# Protein abundance in wild-type human HepG2 liver cancer cells (1 to 256 of 8201)

HepG2 is a human liver cancer cell line that keeps many hepatocyte functions, including secretion of plasma proteins and drug-metabolising enzymes. Whole-cell lysates of unmodified cells were digested and measured by label-free data-independent acquisition mass spectrometry, giving an abundance ranking of the detected proteins.

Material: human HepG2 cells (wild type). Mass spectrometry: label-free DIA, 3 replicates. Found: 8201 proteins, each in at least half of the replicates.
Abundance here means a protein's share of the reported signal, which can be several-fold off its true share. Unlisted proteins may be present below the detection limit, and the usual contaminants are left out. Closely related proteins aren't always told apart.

1. H2BC4 (Histone H2B type 1-C/E/F/G/I) [P62807] — 3.1%
2. H4C1 (Histone H4) [P62805] — 2.4%
3. H2AX (Histone H2AX) [P16104] — 1.9%
4. EEF1A2 (Elongation factor 1-alpha 2) [Q05639] — 1.4%
5. ACTB (Actin beta) [A0A2R8Y793] — 1.4%
6. H2AC11/H2AC12/H2AC14 (Histone H2A type 1) [P0C0S8] — 1.2%
7. H3-7 (Histone H3-7) [Q5TEC6] — 1.2%
8. EEF1A1 (Elongation factor 1-alpha 1) [P68104] — 0.85%
9. TRAP1 (Heat shock protein 75 kDa, mitochondrial) [Q12931] — 0.84%
10. GAPDH (Glyceraldehyde-3-phosphate dehydrogenase) [P04406] — 0.71%
11. TUBA1C (Tubulin alpha-1C chain) [Q9BQE3] — 0.64%
12. ENO1 (Alpha-enolase) [P06733] — 0.63%
13. HSP90AA1 (Heat shock protein HSP 90-alpha) [P07900] — 0.61%
14. HSP90AB1 (Heat shock protein HSP 90-beta) [P08238] — 0.56%
15. AKR1C3 (Aldo-keto reductase family 1 member C3) [P42330] — 0.54%
16. HSP90B1 (Endoplasmin) [P14625] — 0.53%
17. HSPA5 (Endoplasmic reticulum chaperone BiP) [P11021] — 0.51%
18. KRT8 (Keratin, type II cytoskeletal 8) [P05787] — 0.5%
19. TUBA4A (Tubulin alpha-4A chain) [P68366] — 0.5%
20. HSPD1 (60 kDa heat shock protein, mitochondrial) [P10809] — 0.49%
21. PPIA (Peptidyl-prolyl cis-trans isomerase A) [P62937] — 0.49%
22. RPS27A (Ubiquitin-ribosomal protein eS31 fusion protein) [P62979] — 0.47%
23. PFN1 (Profilin-1) [P07737] — 0.44%
24. PRDX1 (Peroxiredoxin-1) [Q06830] — 0.43%
25. HSPA8 (Heat shock cognate 71 kDa protein) [P11142] — 0.42%
26. TUBB (Tubulin beta chain) [P07437] — 0.41%
27. H1-2 (Histone H1.2) [P16403] — 0.41%
28. KRT18 (Keratin, type I cytoskeletal 18) [P05783] — 0.4%
29. P4HB (Protein disulfide-isomerase) [P07237] — 0.38%
30. HSPE1 (10 kDa heat shock protein, mitochondrial) [P61604] — 0.37%
31. TUBB6 (Tubulin beta-6 chain) [Q9BUF5] — 0.34%
32. YWHAE (14-3-3 protein epsilon) [P62258] — 0.33%
33. DHRS2 (Dehydrogenase/reductase SDR family member 2, mitochondrial) [Q13268] — 0.3%
34. SLC25A6 (ADP/ATP translocase 3) [P12236] — 0.29%
35. PEBP1 (Phosphatidylethanolamine-binding protein 1) [P30086] — 0.28%
36. NPM1 (Nucleophosmin) [P06748] — 0.28%
37. PPIB (Peptidyl-prolyl cis-trans isomerase B) [P23284] — 0.27%
38. NME1 (Nucleoside diphosphate kinase A) [P15531] — 0.26%
39. H2BC20P/H2BC19P (Putative histone H2B type 2-C) [Q6DN03] — 0.26%
40. LDHA (L-lactate dehydrogenase A chain) [P00338] — 0.26%
41. RPS7 (Small ribosomal subunit protein eS7) [P62081] — 0.26%
42. FABP1 (Fatty acid-binding protein, liver) [P07148] — 0.25%
43. RPLP2 (Large ribosomal subunit protein P2) [P05387] — 0.24%
44. NQO1 (NAD(P)H dehydrogenase [quinone] 1) [P15559] — 0.24%
45. PDIA3 (Protein disulfide-isomerase A3) [P30101] — 0.24%
46. EPS8L2 (Epidermal growth factor receptor kinase substrate 8-like protein 2) [Q9H6S3] — 0.24%
47. RPS18 (Small ribosomal subunit protein uS13) [P62269] — 0.23%
48. HSD17B4 (Peroxisomal multifunctional enzyme type 2) [P51659] — 0.22%
49. ALDOA (Fructose-bisphosphate aldolase A) [P04075] — 0.22%
50. HNRNPA3 (Heterogeneous nuclear ribonucleoprotein A3) [P51991] — 0.22%
51. PKM (Pyruvate kinase) [A0A8V8TNX9] — 0.21%
52. HSPA6 (Heat shock 70 kDa protein 6) [P17066] — 0.21%
53. RPTOR (Regulatory-associated protein of mTOR) [Q8N122] — 0.21%
54. WASHC4 (WASH complex subunit 4) [Q2M389] — 0.21%
55. IDH1 (Isocitrate dehydrogenase [NADP] cytoplasmic) [O75874] — 0.2%
56. TPI1 (Triosephosphate isomerase) [P60174] — 0.2%
57. RAN (GTP-binding nuclear protein Ran) [P62826] — 0.2%
58. PRPF39 (Pre-mRNA-processing factor 39) [Q86UA1] — 0.19%
59. GLUD1 (Glutamate dehydrogenase 1, mitochondrial) [P00367] — 0.19%
60. HNRNPA1 (Heterogeneous nuclear ribonucleoprotein A1) [A0A7I2V3W0] — 0.19%
61. NCL (Nucleolin) [H7BY16] — 0.18%
62. EEF2 (Elongation factor 2) [P13639] — 0.18%
63. HNRNPK (Heterogeneous nuclear ribonucleoprotein K) [A0A994J4E9] — 0.18%
64. HNRNPD (Heterogeneous nuclear ribonucleoprotein D0) [Q14103] — 0.18%
65. RPS16 (Small ribosomal subunit protein uS9) [P62249] — 0.18%
66. PDIA6 (Protein disulfide-isomerase A6) [Q15084] — 0.17%
67. ATP5F1A (ATP synthase F(1) complex subunit alpha, mitochondrial) [P25705] — 0.17%
68. RPS25 (Small ribosomal subunit protein eS25) [P62851] — 0.17%
69. RPS2 (Small ribosomal subunit protein uS5) [P15880] — 0.17%
70. RPL18 (Large ribosomal subunit protein eL18) [Q07020] — 0.16%
71. PRDX6 (Peroxiredoxin-6) [P30041] — 0.16%
72. RPLP1 (Large ribosomal subunit protein P1) [P05386] — 0.16%
73. TXN (Thioredoxin) [P10599] — 0.16%
74. CALR (Calreticulin) [P27797] — 0.16%
75. ALDH1A1 (Aldehyde dehydrogenase 1A1) [P00352] — 0.16%
76. UGDH (UDP-glucose 6-dehydrogenase) [O60701] — 0.15%
77. PAPSS1 (Bifunctional 3'-phosphoadenosine 5'-phosphosulfate synthase 1) [O43252] — 0.15%
78. RPL31 (Large ribosomal subunit protein eL31) [P62899] — 0.15%
79. HSPA9 (Stress-70 protein, mitochondrial) [P38646] — 0.15%
80. ENO3 (Beta-enolase) [P13929] — 0.15%
81. ATP5F1B (ATP synthase F(1) complex subunit beta, mitochondrial) [P06576] — 0.15%
82. RPL7 (Large ribosomal subunit protein uL30) [P18124] — 0.14%
83. TUBB4A (Tubulin beta-4A chain) [P04350] — 0.14%
84. CFL1 (Cofilin-1) [P23528] — 0.14%
85. HNRNPA2B1 (Heterogeneous nuclear ribonucleoproteins A2/B1) [P22626] — 0.14%
86. ANXA5 (Annexin A5) [P08758] — 0.14%
87. EIF4A1 (Eukaryotic initiation factor 4A-I) [P60842] — 0.14%
88. RPS9 (Small ribosomal subunit protein uS4) [P46781] — 0.14%
89. RPL3 (Large ribosomal subunit protein uL3) [P39023] — 0.14%
90. RPS3 (Small ribosomal subunit protein uS3) [P23396] — 0.13%
91. HNRNPC (Heterogeneous nuclear ribonucleoprotein C) [B4DY08] — 0.13%
92. PCBP1 (Poly(rC)-binding protein 1) [Q15365] — 0.13%
93. RPS28 (Small ribosomal subunit protein eS28) [P62857] — 0.13%
94. AKR1C2 (Aldo-keto reductase family 1 member C2) [P52895] — 0.13%
95. XRCC6 (X-ray repair cross-complementing protein 6) [P12956] — 0.13%
96. RPL32 (Large ribosomal subunit protein eL32) [P62910] — 0.13%
97. EIF5A (Eukaryotic translation initiation factor 5A-1) [P63241] — 0.13%
98. CLIC1 (Chloride intracellular channel protein 1) [O00299] — 0.13%
99. RPSA (Small ribosomal subunit protein uS2) [P08865] — 0.13%
100. RPL13 (Large ribosomal subunit protein eL13) [P26373] — 0.13%
101. PGAM1 (Phosphoglycerate mutase 1) [P18669] — 0.13%
102. RPS10-NUDT3 (Small ribosomal subunit protein eS10) [A0A1W2PQS6] — 0.13%
103. NME2P1 (Putative nucleoside diphosphate kinase) [O60361] — 0.13%
104. EEF1B2 (Elongation factor 1-beta) [P24534] — 0.13%
105. RPL15 (Large ribosomal subunit protein eL15) [P61313] — 0.13%
106. RPL27 (Large ribosomal subunit protein eL27) [P61353] — 0.13%
107. RPL12 (Large ribosomal subunit protein uL11) [P30050] — 0.12%
108. MYADM (Myeloid-associated differentiation marker) [Q96S97] — 0.12%
109. RPL26 (Large ribosomal subunit protein uL24) [P61254] — 0.12%
110. FASN (Fatty acid synthase) [P49327] — 0.12%
111. MED12 (Mediator of RNA polymerase II transcription subunit 12) [Q93074] — 0.12%
112. RPS4X (Small ribosomal subunit protein eS4, X isoform) [P62701] — 0.12%
113. LAP3 (Cytosol aminopeptidase) [P28838] — 0.12%
114. HNRNPU (Heterogeneous nuclear ribonucleoprotein U) [Q00839] — 0.12%
115. RPL4 (Large ribosomal subunit protein uL4) [P36578] — 0.12%
116. HSPA1L (Heat shock 70 kDa protein 1-like) [Q53FA3] — 0.12%
117. SUB1 (Activated RNA polymerase II transcriptional coactivator p15) [P53999] — 0.12%
118. RPS20 (Small ribosomal subunit protein uS10) [P60866] — 0.12%
119. DDX17 (Probable ATP-dependent RNA helicase DDX17) [Q92841] — 0.11%
120. RPL23A (Large ribosomal subunit protein uL23) [P62750] — 0.11%
121. PCNA (Proliferating cell nuclear antigen) [P12004] — 0.11%
122. FAU (Ubiquitin-like FUBI-ribosomal protein eS30 fusion protein) [P62861] — 0.11%
123. DDX39B (Spliceosome RNA helicase DDX39B) [Q13838] — 0.11%
124. RAB10 (Ras-related protein Rab-10) [P61026] — 0.11%
125. PGK1 (Phosphoglycerate kinase 1) [P00558] — 0.11%
126. RPL11 (Large ribosomal subunit protein uL5) [P62913] — 0.11%
127. RPL27A (Large ribosomal subunit protein uL15) [P46776] — 0.11%
128. RPL18A (Large ribosomal subunit protein eL20) [Q02543] — 0.11%
129. TXNDC5 (Thioredoxin domain-containing protein 5) [Q8NBS9] — 0.11%
130. ACTN4 (Alpha-actinin-4) [O43707] — 0.11%
131. RPL6 (Large ribosomal subunit protein eL6) [Q02878] — 0.11%
132. RPS15A (Small ribosomal subunit protein uS8) [P62244] — 0.11%
133. RPS13 (Small ribosomal subunit protein uS15) [P62277] — 0.11%
134. RPL34 (Large ribosomal subunit protein eL34) [P49207] — 0.11%
135. EHHADH (Peroxisomal bifunctional enzyme) [Q08426] — 0.11%
136. SOD1 (Superoxide dismutase [Cu-Zn]) [P00441] — 0.11%
137. NME1-NME2 (Nucleoside diphosphate kinase) [Q32Q12] — 0.11%
138. MOGS (Mannosyl-oligosaccharide glucosidase) [Q13724] — 0.11%
139. RPL24 (Large ribosomal subunit protein eL24) [P83731] — 0.11%
140. CANX (Calnexin) [P27824] — 0.1%
141. AKR1C1 (Aldo-keto reductase family 1 member C1) [H0Y804] — 0.1%
142. RPS3A (Small ribosomal subunit protein eS1) [P61247] — 0.1%
143. AHCY (Adenosylhomocysteinase) [P23526] — 0.1%
144. C1QBP (Complement component 1 Q subcomponent-binding protein, mitochondrial) [Q07021] — 0.1%
145. MDH2 (Malate dehydrogenase, mitochondrial) [P40926] — 0.1%
146. RPLP0 (60S acidic ribosomal protein P0) [F8VWS0] — 0.1%
147. MDH1 (Malate dehydrogenase, cytoplasmic) [P40925] — 0.1%
148. SRSF7 (Serine/arginine-rich splicing factor 7) [Q16629] — 0.1%
149. RACK1 (Small ribosomal subunit protein RACK1) [P63244] — 0.1%
150. RPL14 (Large ribosomal subunit protein eL14) [P50914] — 0.1%
151. LARP1 (La-related protein 1) [Q6PKG0] — 0.1%
152. RPS8 (Small ribosomal subunit protein eS8) [P62241] — 0.099%
153. RPL7A (Large ribosomal subunit protein eL8) [P62424] — 0.099%
154. AKR1B10 (Aldo-keto reductase family 1 member B10) [O60218] — 0.099%
155. RPL23 (Large ribosomal subunit protein uL14) [P62829] — 0.099%
156. RPL13A (Large ribosomal subunit protein uL13) [P40429] — 0.098%
157. PSME2 (Proteasome activator complex subunit 2) [Q9UL46] — 0.097%
158. RPL22 (Large ribosomal subunit protein eL22) [P35268] — 0.097%
159. RPS6 (Small ribosomal subunit protein eS6) [P62753] — 0.094%
160. MIF (Macrophage migration inhibitory factor) [P14174] — 0.094%
161. RPL10A (Large ribosomal subunit protein uL1) [P62906] — 0.094%
162. RPS12 (Small ribosomal subunit protein eS12) [P25398] — 0.093%
163. XRCC5 (X-ray repair cross-complementing protein 5) [P13010] — 0.093%
164. GSTO1 (Glutathione S-transferase omega-1) [P78417] — 0.093%
165. PDIA4 (Protein disulfide-isomerase A4) [P13667] — 0.093%
166. RPL36 (Large ribosomal subunit protein eL36) [Q9Y3U8] — 0.092%
167. IWS1 (Protein IWS1 homolog) [Q96ST2] — 0.091%
168. CD2BP2 (CD2 antigen cytoplasmic tail-binding protein 2) [O95400] — 0.091%
169. CNP (2',3'-cyclic-nucleotide 3'-phosphodiesterase) [P09543] — 0.091%
170. COPB1 (Coatomer subunit beta) [P53618] — 0.091%
171. PRDX3 (Thioredoxin-dependent peroxide reductase, mitochondrial) [P30048] — 0.09%
172. RPS19 (Small ribosomal subunit protein eS19) [P39019] — 0.09%
173. DIABLO (Diablo IAP-binding mitochondrial protein) [Q9NR28] — 0.09%
174. CLTC (Clathrin heavy chain 1) [Q00610] — 0.09%
175. VCP (Transitional endoplasmic reticulum ATPase) [P55072] — 0.089%
176. VIL1 (Villin-1) [P09327] — 0.089%
177. PSME1 (Proteasome activator complex subunit 1) [Q06323] — 0.088%
178. PTCD3 (Small ribosomal subunit protein mS39) [Q96EY7] — 0.088%
179. GTF2F1 (General transcription factor IIF subunit 1) [P35269] — 0.087%
180. ATIC (Bifunctional purine biosynthesis protein ATIC) [P31939] — 0.087%
181. SRSF3 (Serine/arginine-rich splicing factor 3) [P84103] — 0.086%
182. ACO1 (Cytoplasmic aconitate hydratase) [P21399] — 0.086%
183. AIMP2 (Aminoacyl tRNA synthase complex-interacting multifunctional protein 2) [Q13155] — 0.086%
184. TPM3 (Tropomyosin 3) [A0A087WWU8] — 0.085%
185. LRRC59 (Leucine-rich repeat-containing protein 59) [Q96AG4] — 0.085%
186. H2AZ1 (Histone H2A) [A0A494C189] — 0.084%
187. KRT19 (Keratin, type I cytoskeletal 19) [P08727] — 0.084%
188. DIS3L2 (DIS3-like exonuclease 2) [Q8IYB7] — 0.083%
189. DBI (Acyl-CoA-binding protein) [P07108] — 0.082%
190. ATG16L1 (Autophagy-related protein 16-1) [Q676U5] — 0.082%
191. RPS24 (Small ribosomal subunit protein eS24) [P62847] — 0.08%
192. IGF2BP1 (Insulin-like growth factor 2 mRNA-binding protein 1) [Q9NZI8] — 0.08%
193. EEF1G (Elongation factor 1-gamma) [P26641] — 0.08%
194. CALM1/CALM2/CALM3 (Calmodulin-1) [P0DP23] — 0.079%
195. PRDX2 (Peroxiredoxin-2) [P32119] — 0.079%
196. S100P (Protein S100-P) [P25815] — 0.078%
197. RPS23 (Small ribosomal subunit protein uS12) [P62266] — 0.078%
198. VDAC3 (Non-selective voltage-gated ion channel VDAC3) [Q9Y277] — 0.076%
199. TUBB4B (Tubulin beta-4B chain) [P68371] — 0.076%
200. RPS11 (Small ribosomal subunit protein uS17) [P62280] — 0.075%
201. HNRNPM (Heterogeneous nuclear ribonucleoprotein M) [P52272] — 0.074%
202. TUBB1 (Tubulin beta-1 chain) [Q9H4B7] — 0.074%
203. RPL9 (Large ribosomal subunit protein uL6) [P32969] — 0.074%
204. VDAC1 (Non-selective voltage-gated ion channel VDAC1) [P21796] — 0.073%
205. EIF4A3 (Eukaryotic initiation factor 4A-III) [P38919] — 0.073%
206. HNRNPF (Heterogeneous nuclear ribonucleoprotein F) [P52597] — 0.072%
207. TPT1 (Translationally-controlled tumor protein) [P13693] — 0.072%
208. RPL30 (Large ribosomal subunit protein eL30) [P62888] — 0.072%
209. SURF4 (Surfeit locus protein 4) [O15260] — 0.072%
210. ARF5 (ADP-ribosylation factor 5) [P84085] — 0.072%
211. HSPA1A/HSPA1B (Heat shock 70 kDa protein 1A) [P0DMV8] — 0.072%
212. RPL35 (Large ribosomal subunit protein uL29) [P42766] — 0.071%
213. RPL17 (Large ribosomal subunit protein uL22) [P18621] — 0.071%
214. RPS14 (Small ribosomal subunit protein uS11) [P62263] — 0.071%
215. ARF4 (ADP-ribosylation factor 4) [P18085] — 0.071%
216. RPL10 (Large ribosomal subunit protein uL16) [P27635] — 0.071%
217. RPS26 (Small ribosomal subunit protein eS26) [P62854] — 0.07%
218. TALDO1 (Transaldolase) [P37837] — 0.07%
219. SNRPE (Small nuclear ribonucleoprotein E) [P62304] — 0.07%
220. RPS5 (Small ribosomal subunit protein uS7) [M0R0F0] — 0.07%
221. EEF1D (Elongation factor 1-delta) [E9PRY8] — 0.07%
222. TKT (Transketolase) [P29401] — 0.069%
223. PHB1 (Prohibitin 1) [P35232] — 0.069%
224. GCN1 (Stalled ribosome sensor GCN1) [Q92616] — 0.069%
225. CCT4 (T-complex protein 1 subunit delta) [P50991] — 0.068%
226. SLC2A1 (Solute carrier family 2, facilitated glucose transporter member 1) [P11166] — 0.068%
227. SLC25A3 (Solute carrier family 25 member 3) [Q00325] — 0.068%
228. RPL35A (Large ribosomal subunit protein eL33) [P18077] — 0.068%
229. YWHAH (14-3-3 protein eta) [Q04917] — 0.067%
230. ZC3HAV1 (Zinc finger CCCH-type antiviral protein 1) [Q7Z2W4] — 0.067%
231. GPI (Glucose-6-phosphate isomerase) [P06744] — 0.067%
232. RPS27 (Small ribosomal subunit protein eS27) [P42677] — 0.067%
233. PABPC1 (Polyadenylate-binding protein) [A0A7I2YQ88] — 0.066%
234. SET (Protein SET) [Q01105] — 0.066%
235. PTBP1 (Polypyrimidine tract-binding protein 1) [P26599] — 0.065%
236. VDAC2 (Non-selective voltage-gated ion channel VDAC2) [P45880] — 0.065%
237. SFPQ (Splicing factor proline and glutamine rich) [A0A8Q3WMA7] — 0.065%
238. SSB (Lupus La protein) [P05455] — 0.065%
239. HSF1 (Heat shock factor protein 1) [Q00613] — 0.064%
240. PCBP2 (Poly(rC)-binding protein 2) [Q15366] — 0.064%
241. RPN2 (Dolichyl-diphosphooligosaccharide--protein glycosyltransferase subunit 2) [A0A994J5J1] — 0.064%
242. CCT7 (T-complex protein 1 subunit eta) [Q99832] — 0.064%
243. GDI2 (Rab GDP dissociation inhibitor beta) [P50395] — 0.064%
244. ASCC3 (Activating signal cointegrator 1 complex subunit 3) [Q8N3C0] — 0.064%
245. RAB1A (Ras-related protein Rab-1A) [P62820] — 0.064%
246. TUFM (Elongation factor Tu, mitochondrial) [P49411] — 0.063%
247. CYCS (Cytochrome c) [P99999] — 0.063%
248. NXF1 (Nuclear RNA export factor 1) [Q9UBU9] — 0.063%
249. PHB2 (Prohibitin-2) [Q99623] — 0.063%
250. LMAN2 (Vesicular integral-membrane protein VIP36) [Q12907] — 0.062%
251. DDOST (Dolichyl-diphosphooligosaccharide--protein glycosyltransferase 48 kDa subunit) [P39656] — 0.062%
252. CALU (Calumenin) [O43852] — 0.062%
253. AHNAK (Neuroblast differentiation-associated protein AHNAK) [Q09666] — 0.062%
254. RPS21 (Small ribosomal subunit protein eS21) [P63220] — 0.061%
255. DARS1 (Aspartate--tRNA ligase, cytoplasmic) [P14868] — 0.061%
256. RPL19 (Large ribosomal subunit protein eL19) [P84098] — 0.06%

Histones, actin, translation elongation factors, glycolytic enzymes and chaperones lead the list, as expected for a proliferating cell line. Liver character shows in liver fatty acid-binding protein (FABP1) and the simple-epithelial keratins 8 and 18 near the top.